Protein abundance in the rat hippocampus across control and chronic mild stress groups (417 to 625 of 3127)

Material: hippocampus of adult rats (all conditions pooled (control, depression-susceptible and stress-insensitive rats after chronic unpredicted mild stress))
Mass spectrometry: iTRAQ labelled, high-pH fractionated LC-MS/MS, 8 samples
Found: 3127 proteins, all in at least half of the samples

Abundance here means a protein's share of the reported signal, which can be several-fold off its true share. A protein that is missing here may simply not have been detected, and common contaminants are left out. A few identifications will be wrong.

Me1 NADP-dependent malic enzyme — 570 ppm
Alcam CD166 antigen — 570 ppm
Gphn Gephyrin — 570 ppm
Lsamp Limbic system-associated membrane protein — 570 ppm
Pnp Purine nucleoside phosphorylase — 570 ppm
Nme1 Nucleoside diphosphate kinase A — 570 ppm
Erp29 Endoplasmic reticulum resident protein 29 — 570 ppm
Septin2 Septin-2 — 560 ppm
Rps3 Small ribosomal subunit protein uS3 — 560 ppm
Rcn2 Reticulocalbin-2 — 560 ppm
Ddb1 DNA damage-binding protein 1 — 560 ppm
Rab5c small monomeric GTPase — 560 ppm
Ndufa10 NADH dehydrogenase [ubiquinone] 1 alpha subcomplex subunit 10, mitochondrial — 560 ppm
Matr3 Matrin-3 — 560 ppm
Kif21a Kinesin family member 21A — 560 ppm
Cyb5r3 NADH-cytochrome b5 reductase 3 — 560 ppm
Cdc37 Hsp90 co-chaperone Cdc37 — 550 ppm
Amph Amphiphysin — 550 ppm
Cntn2 Contactin-2 — 550 ppm
Rnpep Aminopeptidase B — 550 ppm
Slc4a10 Sodium-driven chloride bicarbonate exchanger — 550 ppm
Ap1b1 AP-1 complex subunit beta-1 — 550 ppm
Tuba1a/Tuba3a Tubulin alpha-1A chain — 550 ppm
Kif5c Kinesin heavy chain isoform 5C — 550 ppm
Ctnnb1 Catenin beta-1 — 550 ppm
Atl1 Atlastin-1 — 550 ppm
Nsfl1c NSFL1 cofactor p47 — 550 ppm
Usp14 Ubiquitin carboxyl-terminal hydrolase — 550 ppm
Idh2 Isocitrate dehydrogenase [NADP], mitochondrial — 550 ppm
Echs1 Enoyl-CoA hydratase, mitochondrial — 550 ppm
Suclg1 Succinate--CoA ligase [ADP/GDP-forming] subunit alpha, mitochondrial — 550 ppm
Ndufs3 NADH dehydrogenase [ubiquinone] iron-sulfur protein 3, mitochondrial — 550 ppm
Cndp2 Cytosolic non-specific dipeptidase — 540 ppm
Ddx5 Probable ATP-dependent RNA helicase DDX5 — 540 ppm
Ndufa9 NADH dehydrogenase [ubiquinone] 1 alpha subcomplex subunit 9, mitochondrial — 540 ppm
Thop1 Thimet oligopeptidase — 540 ppm
Gstm5 Glutathione S-transferase Mu 5 — 540 ppm
Syt2 Synaptotagmin-2 — 540 ppm
Akr1a1 Aldo-keto reductase family 1 member A1 — 540 ppm
Psmd3 — 540 ppm
Cycs Cytochrome c, somatic — 540 ppm
Ubqln2 Ubiquilin 2 — 540 ppm
Shank3 SH3 and multiple ankyrin repeat domains protein 3 — 540 ppm
Rpn1 Dolichyl-diphosphooligosaccharide--protein glycosyltransferase subunit 1 — 540 ppm
Slc2a3 Solute carrier family 2, facilitated glucose transporter member 3 — 540 ppm
Nckipsd NCK interacting protein with SH3 domain — 530 ppm
Ppfia3 Liprin-alpha-3 — 530 ppm
Anxa3 Annexin A3 — 530 ppm
Clip2 CAP-Gly domain-containing linker protein 2 — 530 ppm
Ube2v2 Ubiquitin-conjugating enzyme E2 variant 2 — 530 ppm
Cox5b Cytochrome c oxidase subunit 5B, mitochondrial — 530 ppm
Ndufv2 NADH dehydrogenase [ubiquinone] flavoprotein 2, mitochondrial — 530 ppm
Mapre3 Microtubule-associated protein RP/EB family member 3 — 520 ppm
Prkcb Protein kinase C beta type — 520 ppm
Myl6 Myosin light polypeptide 6 — 520 ppm
Psmc6 26S proteasome regulatory subunit 10B — 520 ppm
Calb1 Calbindin — 520 ppm
Vat1l Vesicle amine transport 1-like — 520 ppm
Pip4k2b Phosphatidylinositol 5-phosphate 4-kinase type-2 beta — 520 ppm
Ddah1 N(G),N(G)-dimethylarginine dimethylaminohydrolase 1 — 520 ppm
Actr1b Beta-centractin — 520 ppm
Atp5me ATP synthase F(0) complex subunit e, mitochondrial — 520 ppm
Capn2 Calpain-2 catalytic subunit — 520 ppm
Itih3 Inter-alpha-trypsin inhibitor heavy chain H3 — 520 ppm
Pdhx Dihydrolipoamide acetyltransferase component of pyruvate dehydrogenase complex — 520 ppm
Cul1 Cullin-1 — 520 ppm
Acad9 Complex I assembly factor ACAD9, mitochondrial — 510 ppm
Hprt1 Hypoxanthine-guanine phosphoribosyltransferase — 510 ppm
Aldh5a1 Succinate-semialdehyde dehydrogenase, mitochondrial — 510 ppm
Arpc2 Actin-related protein 2/3 complex subunit 2 — 510 ppm
Rab11b/Rab11a Ras-related protein Rab-11B — 510 ppm
Kif2a Kinesin-like protein — 510 ppm
Ndufa8 NADH dehydrogenase [ubiquinone] 1 alpha subcomplex subunit 8 — 510 ppm
Nf1 Neurofibromin — 510 ppm
Opcml Opioid-binding protein/cell adhesion molecule — 510 ppm
Prkar2b cAMP-dependent protein kinase type II-beta regulatory subunit — 510 ppm
Ddx39b/Ddx39a Spliceosome RNA helicase Ddx39b — 510 ppm
Lancl2 LanC-like protein 2 — 510 ppm
Psmc3 26S proteasome regulatory subunit 6A — 510 ppm
Anxa2 Annexin A2 — 500 ppm
Mt-co2 Cytochrome c oxidase subunit 2 — 500 ppm
Atp2b3 Plasma membrane calcium-transporting ATPase 3 — 500 ppm
Sfpq — 500 ppm
Echdc1 Ethylmalonyl-CoA decarboxylase — 500 ppm
St13 Hsc70-interacting protein — 500 ppm
Cotl1 Coactosin-like protein — 500 ppm
Iqsec1 IQ motif and SEC7 domain-containing protein 1 — 490 ppm
Rpl4 Large ribosomal subunit protein uL4 — 490 ppm
Erc2 ERC protein 2 — 490 ppm
Dnajc6 Auxilin — 490 ppm
Actr2 Actin-related protein 2 — 490 ppm
Stmn1 Stathmin — 490 ppm
Prkcsh Glucosidase 2 subunit beta — 490 ppm
Ola1 Obg-like ATPase 1 — 490 ppm
Hnrnpk Heterogeneous nuclear ribonucleoprotein K — 490 ppm
Hnrnpa3 Heterogeneous nuclear ribonucleoprotein A3 — 490 ppm
Gpd1 Glycerol-3-phosphate dehydrogenase [NAD(+)], cytoplasmic — 490 ppm
Pi4ka Phosphatidylinositol 4-kinase alpha — 490 ppm
Pacs1 Phosphofurin acidic cluster sorting protein 1 — 490 ppm
Gnb2 Guanine nucleotide-binding protein G(I)/G(S)/G(T) subunit beta-2 — 490 ppm
Myo6 Unconventional myosin-VI — 490 ppm
Sfxn5 Sideroflexin-5 — 490 ppm
Ddx1 ATP-dependent RNA helicase DDX1 — 490 ppm
Pcca Propionyl-CoA carboxylase alpha chain, mitochondrial — 490 ppm
Slc6a11 Sodium- and chloride-dependent GABA transporter 3 — 480 ppm
Acsf2 Medium-chain acyl-CoA ligase ACSF2, mitochondrial — 480 ppm
Mog Myelin-oligodendrocyte glycoprotein — 480 ppm
Eea1 Early endosome antigen 1 — 480 ppm
Coro1c Coronin — 480 ppm
Septin9 Septin-9 — 480 ppm
Otub1 Ubiquitin thioesterase OTUB1 — 480 ppm
C1qbp Complement component 1 Q subcomponent-binding protein, mitochondrial — 480 ppm
Eprs1 Bifunctional glutamate/proline--tRNA ligase — 480 ppm
Lonp1 Lon protease homolog, mitochondrial — 470 ppm
Slc25a22 Mitochondrial glutamate carrier 1 — 470 ppm
Ndufs8 NADH dehydrogenase [ubiquinone] iron-sulfur protein 8, mitochondrial — 470 ppm
Pcbp2 Poly(RC) binding protein 2 — 470 ppm
Rala Ras-related protein Ral-A — 470 ppm
Vat1 Synaptic vesicle membrane protein VAT-1 homolog — 470 ppm
Aldh7a1 Alpha-aminoadipic semialdehyde dehydrogenase — 470 ppm
Kcnab2 Voltage-gated potassium channel subunit beta-2 — 470 ppm
Slc8a2 Sodium/calcium exchanger 2 — 470 ppm
Prkce Protein kinase C epsilon type — 470 ppm
Klc1 Kinesin light chain 1 — 470 ppm
Vcan Versican core protein — 470 ppm
Akr1b1 Aldo-keto reductase family 1 member B1 — 470 ppm
Ddah2 Putative hydrolase DDAH2 — 470 ppm
Atp5mg ATP synthase F(0) complex subunit g, mitochondrial — 470 ppm
Mars1 Methionine--tRNA ligase, cytoplasmic — 470 ppm
Phyhip Phytanoyl-CoA hydroxylase-interacting protein — 470 ppm
Ndufa13 NADH dehydrogenase [ubiquinone] 1 alpha subcomplex subunit 13 — 470 ppm
Rtn3 Reticulon-3 — 470 ppm
Dst Dystonin — 470 ppm
Hnrnph1 Heterogeneous nuclear ribonucleoprotein H — 460 ppm
Cit Citron rho-interacting kinase — 460 ppm
Mthfd1l Monofunctional C1-tetrahydrofolate synthase, mitochondrial — 460 ppm
Sirpa Tyrosine-protein phosphatase non-receptor type substrate 1 — 460 ppm
Rad23b UV excision repair protein RAD23 homolog B — 460 ppm
Trap1 Heat shock protein 75 kDa, mitochondrial — 460 ppm
Camk2g Calcium/calmodulin-dependent protein kinase type II subunit gamma — 460 ppm
L1cam Neural cell adhesion molecule L1 — 460 ppm
Txn Thioredoxin — 460 ppm
Rack1 Small ribosomal subunit protein RACK1 — 460 ppm
Ckap5 Cytoskeleton-associated protein 5 — 460 ppm
Hnrnpr Heterogeneous nuclear ribonucleoprotein Q — 460 ppm
Atxn10 Ataxin-10 — 450 ppm
Fbxo2 — 450 ppm
Prps1 Ribose-phosphate pyrophosphokinase 1 — 450 ppm
Psmc1 26S proteasome regulatory subunit 4 — 450 ppm
Rph3a Rabphilin-3A — 450 ppm
Nars1 Asparagine--tRNA ligase, cytoplasmic — 450 ppm
Actn2 Actinin alpha 2 — 450 ppm
Hapln1 Hyaluronan and proteoglycan link protein 1 — 450 ppm
Septin4 Septin-4 — 450 ppm
Cap1 Adenylyl cyclase-associated protein 1 — 450 ppm
Trim2 Tripartite motif-containing protein 2 — 450 ppm
Ap2s1 AP-2 complex subunit sigma — 450 ppm
Gnb5 Guanine nucleotide-binding protein subunit beta-5 — 440 ppm
Tmod2 Tropomodulin-2 — 440 ppm
Dnm3 Dynamin-3 — 440 ppm
Hnrnpdl Heterogeneous nuclear ribonucleoprotein D-like — 440 ppm
Eef1b2 Elongation factor 1-beta — 440 ppm
Adh5 Alcohol dehydrogenase class-3 — 440 ppm
Grb2 Growth factor receptor-bound protein 2 — 440 ppm
Atp1b2 Sodium/potassium-transporting ATPase subunit beta-2 — 440 ppm
Rps8 Small ribosomal subunit protein eS8 — 440 ppm
Cldn11 Claudin-11 — 440 ppm
Anp32a Acidic leucine-rich nuclear phosphoprotein 32 family member A — 440 ppm
Psmc2 26S proteasome regulatory subunit 7 — 440 ppm
Bcan Brevican core protein — 440 ppm
Psmd12 26S proteasome non-ATPase regulatory subunit 12 — 440 ppm
Hadhb Trifunctional enzyme subunit beta, mitochondrial — 440 ppm
Dbi Acyl-CoA-binding protein — 430 ppm
Ran/Rasl2-9 GTP-binding nuclear protein Ran — 430 ppm
Yars1 Tyrosine--tRNA ligase, cytoplasmic — 430 ppm
Myh11 Myosin-11 — 430 ppm
Slc17a7 Vesicular glutamate transporter 1 — 430 ppm
Cul5 Cullin-5 — 430 ppm
Psma1 Proteasome subunit alpha type-1 — 430 ppm
Dclk1 Serine/threonine-protein kinase DCLK1 — 430 ppm
Ndufa7 NADH dehydrogenase [ubiquinone] 1 alpha subcomplex subunit 7 — 430 ppm
H1f2 H1.2 linker histone, cluster member — 430 ppm
Ampd2 AMP deaminase 2 — 430 ppm
Me3 Malic enzyme — 430 ppm
Rpl10 Large ribosomal subunit protein uL16 — 420 ppm
Syncrip Heterogeneous nuclear ribonucleoprotein Q — 420 ppm
Pde1b Dual specificity calcium/calmodulin-dependent 3',5'-cyclic nucleotide phosphodiesterase 1B — 420 ppm
Nit2 Omega-amidase NIT2 — 420 ppm
Ptk2b Protein-tyrosine kinase 2-beta — 420 ppm
Ppp3cb Serine/threonine-protein phosphatase 2B catalytic subunit beta isoform — 420 ppm
Rhog Rho-related GTP-binding protein RhoG — 420 ppm
Phf24 PHD finger protein 24 — 420 ppm
Gars1 Glycine--tRNA ligase — 420 ppm
Pdxp Chronophin — 420 ppm
Skp1 S-phase kinase-associated protein 1 — 410 ppm
Glo1 Lactoylglutathione lyase — 410 ppm
Ndufb10 NADH dehydrogenase [ubiquinone] 1 beta subcomplex subunit 10 — 410 ppm
Ppib Peptidyl-prolyl cis-trans isomerase B — 410 ppm
Glod4 Glyoxalase domain-containing protein 4 — 410 ppm
Ipo5 Importin 5 — 410 ppm
Prep Prolyl endopeptidase — 410 ppm
Slc44a1 Choline transporter-like protein 1 — 410 ppm
Vapa Vesicle-associated membrane protein-associated protein A — 410 ppm
Ppp2r2a Serine/threonine-protein phosphatase 2A 55 kDa regulatory subunit B alpha isoform — 410 ppm
Add3 Gamma-adducin — 410 ppm
Myl12b/Rlc-a Myosin regulatory light chain 12B — 410 ppm
Ipo7 Importin 7 — 410 ppm
Hmgcs1 Hydroxymethylglutaryl-CoA synthase, cytoplasmic — 400 ppm
Prpsap2 Phosphoribosyl pyrophosphate synthase-associated protein 2 — 400 ppm